CHLRE_03g194350v5 – Proton pump-interactor 1 in Chlamydomonas reinhardtii

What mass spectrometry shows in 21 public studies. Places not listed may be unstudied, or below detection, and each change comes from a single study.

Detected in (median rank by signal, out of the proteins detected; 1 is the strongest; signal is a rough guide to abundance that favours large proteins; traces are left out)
* cultured cells — rank 550 of 2600 (19 studies, middle half 400 to 820)

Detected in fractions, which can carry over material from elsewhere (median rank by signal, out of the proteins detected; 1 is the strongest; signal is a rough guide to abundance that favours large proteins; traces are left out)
* cultured cells, membranes — rank 230 of 1800 (1 study)
* cultured cells, thylakoids — rank 390 of 2200 (1 study)

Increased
* high light for 24 h vs normal light [Chlamydomonas reinhardtii cells grown photoautotrophically in TP medium (strains CC-124, CC-125 and CC-4375 IFT46::YFP)]: 1.5x (n=12)

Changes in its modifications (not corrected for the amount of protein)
* S474 phosphorylation (CHLRE_03g194350v5): high light for 24 h vs normal light [Chlamydomonas reinhardtii cells grown photoautotrophically in TP medium (strains CC-124, CC-125 and CC-4375 IFT46::YFP)]: 1.9x lower (n=12)
* S474 phosphorylation (CHLRE_03g194350v5): PetD ΔN vs wild type [Chlamydomonas reinhardtii cells]: 1.8x higher (n=4)